## Danio rerio usp28 (ubiquitin specific peptidase 28)

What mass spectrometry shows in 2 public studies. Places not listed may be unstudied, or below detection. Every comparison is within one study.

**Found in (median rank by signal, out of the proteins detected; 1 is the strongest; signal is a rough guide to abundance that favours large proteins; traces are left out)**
- ventricle: rank 1500 of 5000 (1 study)
- atrium: rank 2100 of 5300 (1 study)
- larval trunk: rank 3800 of 6800 (1 study)